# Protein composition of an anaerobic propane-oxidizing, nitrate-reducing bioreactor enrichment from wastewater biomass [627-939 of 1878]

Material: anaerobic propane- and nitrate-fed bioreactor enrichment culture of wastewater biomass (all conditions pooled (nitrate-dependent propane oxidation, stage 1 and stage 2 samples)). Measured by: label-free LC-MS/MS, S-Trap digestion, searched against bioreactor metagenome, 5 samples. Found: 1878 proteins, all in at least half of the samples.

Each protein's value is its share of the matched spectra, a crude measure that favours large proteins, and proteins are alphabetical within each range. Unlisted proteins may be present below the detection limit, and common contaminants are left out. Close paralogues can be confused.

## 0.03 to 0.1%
{"id": "concoct_bins.tsv.003_01729", "protein": "hypothetical protein"}
{"id": "concoct_bins.tsv.003_02353", "protein": "hypothetical protein"}
{"id": "concoct_bins.tsv.005_05813", "protein": "hypothetical protein"}
{"id": "concoct_bins.tsv.005_08088", "protein": "Elongation factor Tu-B"}
{"id": "concoct_bins.tsv.005_08847", "protein": "hypothetical protein"}
{"id": "concoct_bins.tsv.007_00296", "protein": "hypothetical protein"}
{"id": "concoct_bins.tsv.007_01996", "protein": "60 kDa chaperonin"}
{"id": "concoct_bins.tsv.026_00187", "protein": "Short-chain-enoyl-CoA hydratase"}
{"id": "concoct_bins.tsv.026_00367", "protein": "60 kDa chaperonin"}
{"id": "concoct_bins.tsv.026_00544", "protein": "NAD(P)H-quinone oxidoreductase subunit I, chloroplastic"}
{"id": "concoct_bins.tsv.026_00572", "protein": "hypothetical protein"}
{"id": "concoct_bins.tsv.026_00601", "protein": "2,3-dimethylmalate dehydratase small subunit"}
{"id": "concoct_bins.tsv.026_00661", "protein": "30S ribosomal protein S9"}
{"id": "concoct_bins.tsv.026_00871", "protein": "UPF0098 protein YbcL"}
{"id": "concoct_bins.tsv.026_00954", "protein": "hypothetical protein"}
{"id": "concoct_bins.tsv.026_00964", "protein": "Soluble hydrogenase 42 kDa subunit"}
{"id": "concoct_bins.tsv.026_01035", "protein": "Polyamine aminopropyltransferase"}
{"id": "concoct_bins.tsv.026_01204", "protein": "Ubiquinone biosynthesis O-methyltransferase, mitochondrial"}
{"id": "concoct_bins.tsv.026_01363", "protein": "hypothetical protein"}
{"id": "concoct_bins.tsv.026_01389", "protein": "Inosine-5'-monophosphate dehydrogenase"}
{"id": "concoct_bins.tsv.026_01441", "protein": "Nitrite reductase"}
{"id": "concoct_bins.tsv.026_01455", "protein": "Cell division topological specificity factor"}
{"id": "concoct_bins.tsv.026_01767", "protein": "Sirohydrochlorin cobaltochelatase"}
{"id": "concoct_bins.tsv.026_01832", "protein": "Fumarate reductase iron-sulfur subunit"}
{"id": "concoct_bins.tsv.026_01856", "protein": "NADH-dependent phenylglyoxylate dehydrogenase subunit gamma"}
{"id": "concoct_bins.tsv.026_01858", "protein": "Methylmalonyl-CoA mutase"}
{"id": "concoct_bins.tsv.026_01869", "protein": "hypothetical protein"}
{"id": "concoct_bins.tsv.026_02029", "protein": "Siroheme synthase"}
{"id": "concoct_bins.tsv.026_02077", "protein": "Protein translocase subunit SecF"}
{"id": "concoct_bins.tsv.026_02416", "protein": "3-isopropylmalate dehydratase large subunit"}
{"id": "concoct_bins.tsv.026_02473", "protein": "4-hydroxy-tetrahydrodipicolinate synthase"}
{"id": "concoct_bins.tsv.030_sub_02712", "protein": "hypothetical protein"}
{"id": "concoct_bins.tsv.030_sub_03629", "protein": "hypothetical protein"}
{"id": "concoct_bins.tsv.030_sub_05700", "protein": "hypothetical protein"}
{"id": "concoct_bins.tsv.053_00175", "protein": "UPF0173 metal-dependent hydrolase SA1529"}
{"id": "concoct_bins.tsv.053_02079", "protein": "PTS system mannose-specific EIID component"}
{"id": "concoct_bins.tsv.101_00007", "protein": "(S)-ureidoglycine--glyoxylate transaminase"}
{"id": "concoct_bins.tsv.101_00012", "protein": "UDP-glucose 4-epimerase"}
{"id": "concoct_bins.tsv.101_00505", "protein": "L-fucose isomerase"}
{"id": "concoct_bins.tsv.101_00510", "protein": "Galactose/methyl galactoside import ATP-binding protein MglA"}
{"id": "concoct_bins.tsv.101_00552", "protein": "hypothetical protein"}
{"id": "concoct_bins.tsv.101_00607", "protein": "Phosphoglycerate kinase"}
{"id": "concoct_bins.tsv.101_00619", "protein": "Ribonuclease J1"}
{"id": "concoct_bins.tsv.101_00712", "protein": "Dihydrolipoyl dehydrogenase"}
{"id": "concoct_bins.tsv.101_00722", "protein": "hypothetical protein"}
{"id": "concoct_bins.tsv.101_00778", "protein": "hypothetical protein"}
{"id": "concoct_bins.tsv.101_00926", "protein": "K(+)-stimulated pyrophosphate-energized proton pump"}
{"id": "concoct_bins.tsv.101_01025", "protein": "hypothetical protein"}
{"id": "concoct_bins.tsv.101_01285", "protein": "Inner membrane protein YqiK"}
{"id": "concoct_bins.tsv.101_01399", "protein": "hypothetical protein"}
{"id": "concoct_bins.tsv.101_01940", "protein": "Uncharacterized protein HI_0131"}
{"id": "concoct_bins.tsv.101_01987", "protein": "NADH-quinone oxidoreductase subunit C/D"}
{"id": "concoct_bins.tsv.101_02108", "protein": "hypothetical protein"}
{"id": "concoct_bins.tsv.101_02157", "protein": "3-oxoacyl-[acyl-carrier-protein] reductase FabG"}
{"id": "concoct_bins.tsv.101_02524", "protein": "Polyribonucleotide nucleotidyltransferase"}
{"id": "concoct_bins.tsv.101_02880", "protein": "hypothetical protein"}
{"id": "concoct_bins.tsv.101_02935", "protein": "Respiratory nitrate reductase 1 beta chain"}
{"id": "concoct_bins.tsv.101_03000", "protein": "hypothetical protein"}
{"id": "concoct_bins.tsv.101_03543", "protein": "Probable transcriptional regulatory protein pdtaR"}
{"id": "concoct_bins.tsv.101_03589", "protein": "Serine hydroxymethyltransferase"}
{"id": "concoct_bins.tsv.101_03824", "protein": "hypothetical protein"}
{"id": "concoct_bins.tsv.101_03853", "protein": "hypothetical protein"}
{"id": "concoct_bins.tsv.101_04013", "protein": "hypothetical protein"}
{"id": "concoct_bins.tsv.101_04052", "protein": "hypothetical protein"}
{"id": "concoct_bins.tsv.106_02190", "protein": "hypothetical protein"}
{"id": "concoct_bins.tsv.139_sub_00505", "protein": "hypothetical protein"}
{"id": "concoct_bins.tsv.139_sub_01620", "protein": "Vitamin B12 transporter BtuB"}
{"id": "concoct_bins.tsv.139_sub_01828", "protein": "hypothetical protein"}
{"id": "concoct_bins.tsv.139_sub_02034", "protein": "TonB-dependent receptor SusC"}
{"id": "concoct_bins.tsv.139_sub_02282", "protein": "Tol-Pal system protein TolQ"}
{"id": "concoct_bins.tsv.139_sub_02580", "protein": "Malate dehydrogenase"}
{"id": "concoct_bins.tsv.139_sub_03345", "protein": "hypothetical protein"}
{"id": "concoct_bins.tsv.139_sub_03360", "protein": "hypothetical protein"}
{"id": "concoct_bins.tsv.146_01865", "protein": "hypothetical protein"}
{"id": "concoct_bins.tsv.146_03894", "protein": "Malate dehydrogenase"}
{"id": "concoct_bins.tsv.146_04373", "protein": "hypothetical protein"}
{"id": "maxbin_bins.tsv.031_00783", "protein": "Vitamin B12 transporter BtuB"}
{"id": "maxbin_bins.tsv.031_01848", "protein": "Outer membrane porin protein 32"}
{"id": "maxbin_bins.tsv.038_02169", "protein": "hypothetical protein"}
{"id": "maxbin_bins.tsv.066_sub_00170", "protein": "DNA-binding protein HU-beta"}
{"id": "maxbin_bins.tsv.066_sub_00641", "protein": "hypothetical protein"}
{"id": "metabat_bins_sens.tsv.083_sub_03793", "protein": "hypothetical protein"}
{"id": "metabat_bins_sens.tsv.116_sub_02486", "protein": "Acryloyl-CoA reductase (NADH)"}
{"id": "rosella_bins.tsv.029_01329", "protein": "hypothetical protein"}
{"id": "rosella_bins.tsv.029_02397", "protein": "DNA protection during starvation protein"}
{"id": "rosella_bins.tsv.029_02573", "protein": "hypothetical protein"}
{"id": "rosella_bins.tsv.029_02848", "protein": "hypothetical protein"}
{"id": "rosella_bins.tsv.029_04131", "protein": "hypothetical protein"}
{"id": "rosella_bins.tsv.041_05556", "protein": "hypothetical protein"}
{"id": "rosella_bins.tsv.057_sub_02448", "protein": "Long-chain-fatty-acid--CoA ligase FadD15"}
{"id": "unbin_190391", "protein": "Periplasmic dipeptide transport protein"}
{"id": "unbin_351374", "protein": "hypothetical protein"}
{"id": "unbin_351459", "protein": "Inosine-5'-monophosphate dehydrogenase"}
{"id": "unbin_36195", "protein": "Carbon monoxide dehydrogenase large chain"}
{"id": "unbin_372278", "protein": "hypothetical protein"}
{"id": "unbin_398423", "protein": "DNA-binding protein HU"}
{"id": "unbin_452194", "protein": "Vitamin B12 transporter BtuB"}
{"id": "unbin_68285", "protein": "hypothetical protein"}
{"id": "vamb_bins.tsv.100_00578", "protein": "hypothetical protein"}
{"id": "vamb_bins.tsv.100_00972", "protein": "hypothetical protein"}
{"id": "vamb_bins.tsv.100_02644", "protein": "hypothetical protein"}
{"id": "vamb_bins.tsv.100_03091", "protein": "hypothetical protein"}
{"id": "vamb_bins.tsv.210_00318", "protein": "hypothetical protein"}
{"id": "vamb_bins.tsv.210_00328", "protein": "hypothetical protein"}
{"id": "vamb_bins.tsv.271_sub_00092", "protein": "Superoxide dismutase"}
{"id": "vamb_bins.tsv.271_sub_00288", "protein": "ATP synthase subunit b"}
{"id": "vamb_bins.tsv.271_sub_00444", "protein": "hypothetical protein"}
{"id": "vamb_bins.tsv.271_sub_00624", "protein": "Glycerol uptake facilitator protein"}
{"id": "vamb_bins.tsv.271_sub_00742", "protein": "hypothetical protein"}
{"id": "vamb_bins.tsv.271_sub_01110", "protein": "hypothetical protein"}
{"id": "vamb_bins.tsv.271_sub_01240", "protein": "Probable sugar-binding periplasmic protein"}
{"id": "vamb_bins.tsv.271_sub_03039", "protein": "hypothetical protein"}

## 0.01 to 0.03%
{"gene_or_accession": "concoct_bins.tsv.003_00820", "protein": "Tol-Pal system protein TolB"}
{"gene_or_accession": "concoct_bins.tsv.003_01029", "protein": "hypothetical protein"}
{"gene_or_accession": "concoct_bins.tsv.003_01829", "protein": "Probable ABC transporter-binding protein DR_1438"}
{"gene_or_accession": "concoct_bins.tsv.003_02338", "protein": "hypothetical protein"}
{"gene_or_accession": "concoct_bins.tsv.003_02513", "protein": "hypothetical protein"}
{"gene_or_accession": "concoct_bins.tsv.003_03674", "protein": "hypothetical protein"}
{"gene_or_accession": "concoct_bins.tsv.005_05345", "protein": "Negative regulator of genetic competence ClpC/MecB"}
{"gene_or_accession": "concoct_bins.tsv.005_06350", "protein": "hypothetical protein"}
{"gene_or_accession": "concoct_bins.tsv.005_08806", "protein": "Glyceraldehyde-3-phosphate dehydrogenase"}
{"gene_or_accession": "concoct_bins.tsv.005_09069", "protein": "hypothetical protein"}
{"gene_or_accession": "concoct_bins.tsv.007_01308", "protein": "Leucine-, isoleucine-, valine-, threonine-, and alanine-binding protein"}
{"gene_or_accession": "concoct_bins.tsv.007_02348", "protein": "Leu/Ile/Val-binding protein homolog 3"}
{"gene_or_accession": "concoct_bins.tsv.026_00004", "protein": "Elongation factor Ts"}
{"gene_or_accession": "concoct_bins.tsv.026_00111", "protein": "UPF0701 protein HI_0467"}
{"gene_or_accession": "concoct_bins.tsv.026_00225", "protein": "Homoserine dehydrogenase"}
{"gene_or_accession": "concoct_bins.tsv.026_00235", "protein": "Cell division protein FtsP"}
{"gene_or_accession": "concoct_bins.tsv.026_00319", "protein": "Bifunctional purine biosynthesis protein PurH"}
{"gene_or_accession": "concoct_bins.tsv.026_00327", "protein": "Phosphoribosylaminoimidazole-succinocarboxamide synthase"}
{"gene_or_accession": "concoct_bins.tsv.026_00328", "protein": "Adenylosuccinate lyase"}
{"gene_or_accession": "concoct_bins.tsv.026_00359", "protein": "Purine nucleoside phosphoramidase"}
{"gene_or_accession": "concoct_bins.tsv.026_00386", "protein": "Aminodeoxyfutalosine synthase"}
{"gene_or_accession": "concoct_bins.tsv.026_00461", "protein": "Septum site-determining protein DivIVA"}
{"gene_or_accession": "concoct_bins.tsv.026_00495", "protein": "DNA repair protein RadA"}
{"gene_or_accession": "concoct_bins.tsv.026_00545", "protein": "NADH-quinone oxidoreductase subunit 8"}
{"gene_or_accession": "concoct_bins.tsv.026_00556", "protein": "hypothetical protein"}
{"gene_or_accession": "concoct_bins.tsv.026_00568", "protein": "Glutamate-1-semialdehyde 2,1-aminomutase"}
{"gene_or_accession": "concoct_bins.tsv.026_00569", "protein": "Ribonuclease TTHA0252"}
{"gene_or_accession": "concoct_bins.tsv.026_00681", "protein": "50S ribosomal protein L5"}
{"gene_or_accession": "concoct_bins.tsv.026_00691", "protein": "50S ribosomal protein L23"}
{"gene_or_accession": "concoct_bins.tsv.026_00709", "protein": "50S ribosomal protein L1"}
{"gene_or_accession": "concoct_bins.tsv.026_00710", "protein": "50S ribosomal protein L11"}
{"gene_or_accession": "concoct_bins.tsv.026_00728", "protein": "Uncharacterized PIN and TRAM-domain containing protein YacL"}
{"gene_or_accession": "concoct_bins.tsv.026_00753", "protein": "Cyclic di-AMP receptor A"}
{"gene_or_accession": "concoct_bins.tsv.026_00768", "protein": "Lysine--tRNA ligase"}
{"gene_or_accession": "concoct_bins.tsv.026_00769", "protein": "Transcription elongation factor GreA"}
{"gene_or_accession": "concoct_bins.tsv.026_00796", "protein": "hypothetical protein"}
{"gene_or_accession": "concoct_bins.tsv.026_00951", "protein": "hypothetical protein"}
{"gene_or_accession": "concoct_bins.tsv.026_00958", "protein": "hypothetical protein"}
{"gene_or_accession": "concoct_bins.tsv.026_00963", "protein": "D-3-phosphoglycerate dehydrogenase"}
{"gene_or_accession": "concoct_bins.tsv.026_01031", "protein": "Methyl-accepting chemotaxis protein McpA"}
{"gene_or_accession": "concoct_bins.tsv.026_01097", "protein": "dTDP-3-amino-3,4,6-trideoxy-alpha-D-glucose transaminase"}
{"gene_or_accession": "concoct_bins.tsv.026_01150", "protein": "hypothetical protein"}
{"gene_or_accession": "concoct_bins.tsv.026_01162", "protein": "ATP synthase subunit b, sodium ion specific"}
{"gene_or_accession": "concoct_bins.tsv.026_01226", "protein": "Apulose-4-phosphate transketolase subunit B"}
{"gene_or_accession": "concoct_bins.tsv.026_01251", "protein": ""}
{"gene_or_accession": "concoct_bins.tsv.026_01261", "protein": "Propionyl-CoA carboxylase beta chain"}
{"gene_or_accession": "concoct_bins.tsv.026_01275", "protein": "Nucleotide-binding protein YvcJ"}
{"gene_or_accession": "concoct_bins.tsv.026_01315", "protein": "Catabolic NAD-specific glutamate dehydrogenase RocG"}
{"gene_or_accession": "concoct_bins.tsv.026_01416", "protein": "Cytochrome c nitrite reductase subunit NrfA"}
{"gene_or_accession": "concoct_bins.tsv.026_01427", "protein": "Riboflavin biosynthesis protein RibBA"}
{"gene_or_accession": "concoct_bins.tsv.026_01635", "protein": "hypothetical protein"}
{"gene_or_accession": "concoct_bins.tsv.026_01663", "protein": "Phosphomannomutase/phosphoglucomutase"}
{"gene_or_accession": "concoct_bins.tsv.026_01744", "protein": "Aspartate/prephenate aminotransferase"}
{"gene_or_accession": "concoct_bins.tsv.026_01826", "protein": "hypothetical protein"}
{"gene_or_accession": "concoct_bins.tsv.026_01852", "protein": "Sec translocon accessory complex subunit YajC"}
{"gene_or_accession": "concoct_bins.tsv.026_01891", "protein": "Peroxiredoxin"}
{"gene_or_accession": "concoct_bins.tsv.026_01969", "protein": "NAD(P)H-quinone oxidoreductase subunit H"}
{"gene_or_accession": "concoct_bins.tsv.026_01975", "protein": "NAD(P)H-quinone oxidoreductase chain 4 1"}
{"gene_or_accession": "concoct_bins.tsv.026_02051", "protein": "Putative dimethyl sulfoxide reductase chain YnfE"}
{"gene_or_accession": "concoct_bins.tsv.026_02055", "protein": "D-alanyl-D-alanine carboxypeptidase DacA"}
{"gene_or_accession": "concoct_bins.tsv.026_02076", "protein": "Protein translocase subunit SecDF"}
{"gene_or_accession": "concoct_bins.tsv.026_02092", "protein": "Cysteine desulfurase IscS"}
{"gene_or_accession": "concoct_bins.tsv.026_02164", "protein": "3-dehydroquinate synthase"}
{"gene_or_accession": "concoct_bins.tsv.026_02192", "protein": "Aminomethyltransferase"}
{"gene_or_accession": "concoct_bins.tsv.026_02206", "protein": "Putative pyridoxal phosphate-dependent acyltransferase"}
{"gene_or_accession": "concoct_bins.tsv.026_02305", "protein": "Iron-sulfur cluster carrier protein"}
{"gene_or_accession": "concoct_bins.tsv.026_02337", "protein": "hypothetical protein"}
{"gene_or_accession": "concoct_bins.tsv.026_02419", "protein": "hypothetical protein"}
{"gene_or_accession": "concoct_bins.tsv.026_02497", "protein": "Translation initiation factor IF-2"}
{"gene_or_accession": "concoct_bins.tsv.026_02506", "protein": "Proline--tRNA ligase"}
{"gene_or_accession": "concoct_bins.tsv.030_sub_02768", "protein": "hypothetical protein"}
{"gene_or_accession": "concoct_bins.tsv.053_00334", "protein": "Cold shock protein 1"}
{"gene_or_accession": "concoct_bins.tsv.053_00709", "protein": "Cell division protein FtsZ"}
{"gene_or_accession": "concoct_bins.tsv.053_01009", "protein": "Spermidine-binding periplasmic protein SpuE"}
{"gene_or_accession": "concoct_bins.tsv.053_01743", "protein": "ATP synthase subunit beta"}
{"gene_or_accession": "concoct_bins.tsv.053_02521", "protein": "Phosphoglucomutase"}
{"gene_or_accession": "concoct_bins.tsv.054_01709", "protein": "hypothetical protein"}
{"gene_or_accession": "concoct_bins.tsv.082_06742", "protein": "hypothetical protein"}
{"gene_or_accession": "concoct_bins.tsv.101_00151", "protein": "Triosephosphate isomerase"}
{"gene_or_accession": "concoct_bins.tsv.101_00156", "protein": "L-threonine 3-dehydrogenase"}
{"gene_or_accession": "concoct_bins.tsv.101_00494", "protein": "Superoxide dismutase"}
{"gene_or_accession": "concoct_bins.tsv.101_00523", "protein": "hypothetical protein"}
{"gene_or_accession": "concoct_bins.tsv.101_00569", "protein": "hypothetical protein"}
{"gene_or_accession": "concoct_bins.tsv.101_00654", "protein": "Polyribonucleotide nucleotidyltransferase"}
{"gene_or_accession": "concoct_bins.tsv.101_00783", "protein": "hypothetical protein"}
{"gene_or_accession": "concoct_bins.tsv.101_01231", "protein": "Acetyl-coenzyme A synthetase"}
{"gene_or_accession": "concoct_bins.tsv.101_01238", "protein": "Transaldolase"}
{"gene_or_accession": "concoct_bins.tsv.101_01397", "protein": "Chromosome partition protein Smc"}
{"gene_or_accession": "concoct_bins.tsv.101_01647", "protein": "Oligosaccharides import ATP-binding protein MsmX"}
{"gene_or_accession": "concoct_bins.tsv.101_01738", "protein": "NAD(P)H-quinone oxidoreductase subunit 2, chloroplastic"}
{"gene_or_accession": "concoct_bins.tsv.101_01761", "protein": "hypothetical protein"}
{"gene_or_accession": "concoct_bins.tsv.101_01817", "protein": "Cell division protein FtsZ"}
{"gene_or_accession": "concoct_bins.tsv.101_01852", "protein": "50S ribosomal protein L5"}
{"gene_or_accession": "concoct_bins.tsv.101_01856", "protein": "30S ribosomal protein S5"}
{"gene_or_accession": "concoct_bins.tsv.101_01902", "protein": "Crotonyl-CoA hydratase"}
{"gene_or_accession": "concoct_bins.tsv.101_01986", "protein": "NAD(P)H-quinone oxidoreductase subunit I, chloroplastic"}
{"gene_or_accession": "concoct_bins.tsv.101_02072", "protein": "Caffeyl-CoA reductase-Etf complex subunit CarE"}
{"gene_or_accession": "concoct_bins.tsv.101_02165", "protein": "hypothetical protein"}
{"gene_or_accession": "concoct_bins.tsv.101_02214", "protein": "hypothetical protein"}
{"gene_or_accession": "concoct_bins.tsv.101_02279", "protein": "hypothetical protein"}
{"gene_or_accession": "concoct_bins.tsv.101_02417", "protein": "Aminomethyltransferase"}
{"gene_or_accession": "concoct_bins.tsv.101_02468", "protein": "hypothetical protein"}
{"gene_or_accession": "concoct_bins.tsv.101_02533", "protein": "hypothetical protein"}
{"gene_or_accession": "concoct_bins.tsv.101_02542", "protein": "hypothetical protein"}
{"gene_or_accession": "concoct_bins.tsv.101_02543", "protein": "hypothetical protein"}
{"gene_or_accession": "concoct_bins.tsv.101_02566", "protein": "hypothetical protein"}
{"gene_or_accession": "concoct_bins.tsv.101_02649", "protein": "hypothetical protein"}
{"gene_or_accession": "concoct_bins.tsv.101_02676", "protein": "Succinate--CoA ligase"}
{"gene_or_accession": "concoct_bins.tsv.101_02705", "protein": "hypothetical protein"}
{"gene_or_accession": "concoct_bins.tsv.101_02822", "protein": "Inosine-5'-monophosphate dehydrogenase"}
{"gene_or_accession": "concoct_bins.tsv.101_02966", "protein": "Inosine-5'-monophosphate dehydrogenase"}
{"gene_or_accession": "concoct_bins.tsv.101_02967", "protein": "hypothetical protein"}
{"gene_or_accession": "concoct_bins.tsv.101_03237", "protein": "Ethanolamine utilization protein EutM"}
{"gene_or_accession": "concoct_bins.tsv.101_03343", "protein": "hypothetical protein"}
{"gene_or_accession": "concoct_bins.tsv.101_03356", "protein": "hypothetical protein"}
{"gene_or_accession": "concoct_bins.tsv.101_03526", "protein": "hypothetical protein"}
{"gene_or_accession": "concoct_bins.tsv.101_03654", "protein": "ATP synthase epsilon chain"}
{"gene_or_accession": "concoct_bins.tsv.101_03734", "protein": "Crotonobetainyl-CoA reductase"}
{"gene_or_accession": "concoct_bins.tsv.101_03807", "protein": "L-lysine 2,3-aminomutase"}
{"gene_or_accession": "concoct_bins.tsv.101_03953", "protein": "Xylose isomerase"}
{"gene_or_accession": "concoct_bins.tsv.101_03965", "protein": "Xylose import ATP-binding protein XylG"}
{"gene_or_accession": "concoct_bins.tsv.101_03974", "protein": "hypothetical protein"}
{"gene_or_accession": "concoct_bins.tsv.101_04103", "protein": "Dipeptide transport system permease protein DppB"}
{"gene_or_accession": "concoct_bins.tsv.101_04197", "protein": "Glucose-1-phosphate adenylyltransferase"}
{"gene_or_accession": "concoct_bins.tsv.135_00726", "protein": "hypothetical protein"}
{"gene_or_accession": "concoct_bins.tsv.139_sub_02007", "protein": "Peptidoglycan-associated lipoprotein"}
{"gene_or_accession": "concoct_bins.tsv.139_sub_03469", "protein": "Elongation factor Tu"}
{"gene_or_accession": "maxbin_bins.tsv.017_03021", "protein": "60 kDa chaperonin"}
{"gene_or_accession": "maxbin_bins.tsv.038_00426", "protein": "hypothetical protein"}
{"gene_or_accession": "maxbin_bins.tsv.041_02013", "protein": "DNA-binding protein HU"}
{"gene_or_accession": "maxbin_bins.tsv.042_sub_01875", "protein": "hypothetical protein"}
{"gene_or_accession": "maxbin_bins.tsv.066_sub_02342", "protein": "hypothetical protein"}
{"gene_or_accession": "maxbin_bins.tsv.066_sub_02345", "protein": "hypothetical protein"}
{"gene_or_accession": "maxbin_bins.tsv.066_sub_02497", "protein": "hypothetical protein"}
{"gene_or_accession": "maxbin_bins.tsv.066_sub_03101", "protein": "hypothetical protein"}
{"gene_or_accession": "maxbin_bins.tsv.066_sub_03170", "protein": "Elongation factor Tu"}
{"gene_or_accession": "maxbin_bins.tsv.086_sub_03599", "protein": "hypothetical protein"}
{"gene_or_accession": "maxbin_bins.tsv.086_sub_04277", "protein": "hypothetical protein"}
{"gene_or_accession": "maxbin_bins.tsv.086_sub_04502", "protein": "hypothetical protein"}
{"gene_or_accession": "metabat_bins_sens.tsv.082_01837", "protein": "hypothetical protein"}
{"gene_or_accession": "metabat_bins_sens.tsv.116_sub_00927", "protein": "hypothetical protein"}
{"gene_or_accession": "metabat_bins_sens.tsv.116_sub_01277", "protein": "60 kDa chaperonin"}
{"gene_or_accession": "metabat_bins_sspec.tsv.107_00232", "protein": "Monocarboxylate 2-oxoacid-binding periplasmic protein all3028"}
{"gene_or_accession": "metabat_bins_sspec.tsv.107_00437", "protein": "hypothetical protein"}
{"gene_or_accession": "metabat_bins_sspec.tsv.107_01121", "protein": "Heme-binding protein A"}
{"gene_or_accession": "metabat_bins_sspec.tsv.107_03201", "protein": "60 kDa chaperonin"}
{"gene_or_accession": "rosella_bins.tsv.029_00476", "protein": "Oligosaccharides import ATP-binding protein MsmX"}
{"gene_or_accession": "rosella_bins.tsv.029_01195", "protein": "Purine-binding protein BAB2_0673"}
{"gene_or_accession": "rosella_bins.tsv.029_03461", "protein": "Membrane lipoprotein TmpC"}
{"gene_or_accession": "rosella_bins.tsv.029_03502", "protein": "Calcium dodecin"}
{"gene_or_accession": "rosella_bins.tsv.029_04593", "protein": "hypothetical protein"}
{"gene_or_accession": "rosella_bins.tsv.029_04916", "protein": "hypothetical protein"}
{"gene_or_accession": "rosella_bins.tsv.041_05322", "protein": "hypothetical protein"}
{"gene_or_accession": "rosella_bins.tsv.057_sub_00151", "protein": "Acetoacetyl-CoA reductase"}
{"gene_or_accession": "rosella_bins.tsv.057_sub_00466", "protein": "Outer membrane protein A"}
{"gene_or_accession": "rosella_bins.tsv.057_sub_02284", "protein": "Leucine-, isoleucine-, valine-, threonine-, and alanine-binding protein"}
{"gene_or_accession": "rosella_bins.tsv.057_sub_02311", "protein": "Nitrite reductase"}
{"gene_or_accession": "rosella_bins.tsv.057_sub_03030", "protein": "ATP synthase subunit beta 1"}
{"gene_or_accession": "rosella_bins.tsv.057_sub_03521", "protein": "Carbon monoxide dehydrogenase small chain"}
{"gene_or_accession": "rosella_bins.tsv.198_sub_03202", "protein": "hypothetical protein"}
{"gene_or_accession": "unbin_101501", "protein": "hypothetical protein"}
{"gene_or_accession": "unbin_120725", "protein": "S-(hydroxymethyl)glutathione dehydrogenase"}
{"gene_or_accession": "unbin_155598", "protein": "Vitamin B12 transporter BtuB"}
{"gene_or_accession": "unbin_174206", "protein": "hypothetical protein"}
{"gene_or_accession": "unbin_174351", "protein": "Putative amino-acid ABC transporter-binding protein YhdW"}
{"gene_or_accession": "unbin_243666", "protein": "Respiratory nitrate reductase 2 alpha chain"}
{"gene_or_accession": "unbin_25556", "protein": "Periplasmic dipeptide transport protein"}
{"gene_or_accession": "unbin_26643", "protein": "hypothetical protein"}
{"gene_or_accession": "unbin_26768", "protein": "Membrane lipoprotein TmpC"}
{"gene_or_accession": "unbin_279518", "protein": "Thermostable beta-glucosidase B"}
{"gene_or_accession": "unbin_33560", "protein": "60 kDa chaperonin 5"}
{"gene_or_accession": "unbin_34622", "protein": "Nitrite reductase"}
{"gene_or_accession": "unbin_384012", "protein": "hypothetical protein"}
{"gene_or_accession": "unbin_38486", "protein": "hypothetical protein"}
{"gene_or_accession": "unbin_397769", "protein": "hypothetical protein"}
{"gene_or_accession": "unbin_411306", "protein": "Periplasmic oligopeptide-binding protein"}
{"gene_or_accession": "unbin_45726", "protein": "Leucine-, isoleucine-, valine-, threonine-, and alanine-binding protein"}
{"gene_or_accession": "unbin_45766", "protein": "Tol-Pal system protein TolB"}
{"gene_or_accession": "unbin_68287", "protein": "hypothetical protein"}
{"gene_or_accession": "unbin_97542", "protein": "Leu/Ile/Val-binding protein homolog 3"}
{"gene_or_accession": "vamb_bins.tsv.100_00463", "protein": "Citrate synthase"}
{"gene_or_accession": "vamb_bins.tsv.100_00544", "protein": "Elongation factor Tu"}
{"gene_or_accession": "vamb_bins.tsv.100_00762", "protein": "Protein LemA"}
{"gene_or_accession": "vamb_bins.tsv.100_00995", "protein": "hypothetical protein"}
{"gene_or_accession": "vamb_bins.tsv.100_01060", "protein": "Catalase-peroxidase"}
{"gene_or_accession": "vamb_bins.tsv.100_03050", "protein": "Prolyl endopeptidase"}
{"gene_or_accession": "vamb_bins.tsv.100_03052", "protein": "NAD-specific glutamate dehydrogenase"}
{"gene_or_accession": "vamb_bins.tsv.100_03166", "protein": "UPF0365 protein SA1402"}
{"gene_or_accession": "vamb_bins.tsv.271_sub_00167", "protein": "F420-dependent glucose-6-phosphate dehydrogenase"}
{"gene_or_accession": "vamb_bins.tsv.271_sub_00341", "protein": "hypothetical protein"}
{"gene_or_accession": "vamb_bins.tsv.271_sub_00452", "protein": "hypothetical protein"}
{"gene_or_accession": "vamb_bins.tsv.271_sub_00539", "protein": "Inosine-5'-monophosphate dehydrogenase"}
{"gene_or_accession": "vamb_bins.tsv.271_sub_00729", "protein": "Long-chain-fatty-acid--CoA ligase"}
{"gene_or_accession": "vamb_bins.tsv.271_sub_00735", "protein": "hypothetical protein"}
{"gene_or_accession": "vamb_bins.tsv.271_sub_00904", "protein": "Serine hydroxymethyltransferase"}
{"gene_or_accession": "vamb_bins.tsv.271_sub_01461", "protein": "hypothetical protein"}
{"gene_or_accession": "vamb_bins.tsv.271_sub_01723", "protein": "hypothetical protein"}
{"gene_or_accession": "vamb_bins.tsv.271_sub_02417", "protein": "hypothetical protein"}
{"gene_or_accession": "vamb_bins.tsv.271_sub_02548", "protein": "Cytosol aminopeptidase"}
{"gene_or_accession": "vamb_bins.tsv.271_sub_02720", "protein": "hypothetical protein"}
{"gene_or_accession": "vamb_bins.tsv.271_sub_02755", "protein": "hypothetical protein"}